# RRP1B interactome in human HEK293T cells after UXT knockdown

UXT is a prefoldin-like subunit of the PAQosome, an HSP90 co-chaperone complex. HEK293T cells received siRNA against UXT or a non-targeting siRNA and were transfected with 3xFLAG-tagged RRP1B, a nucleolar ribosome biogenesis factor. Anti-FLAG purifications from the two conditions were compared.

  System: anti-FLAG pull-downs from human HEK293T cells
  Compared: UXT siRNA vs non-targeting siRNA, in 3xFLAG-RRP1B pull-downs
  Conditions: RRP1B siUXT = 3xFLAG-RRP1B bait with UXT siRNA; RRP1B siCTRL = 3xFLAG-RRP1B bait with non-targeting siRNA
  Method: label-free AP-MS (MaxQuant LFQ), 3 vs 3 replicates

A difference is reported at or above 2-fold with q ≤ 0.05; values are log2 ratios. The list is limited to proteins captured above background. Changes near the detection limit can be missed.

Of 502 proteins compared, 1 was higher and none lower in “RRP1B siUXT” than in “RRP1B siCTRL”.

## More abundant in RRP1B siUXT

| symbol | protein | log2 fold change | replicates agreeing |
| --- | --- | --- | --- |
| SET/SETSIP | Protein SET | +1.1 | 3/3 |

SET rises about twofold with UXT knockdown. A similar rise in SET appears after knockdown of the other prefoldin-like PAQosome subunits URI1 and PDRG1.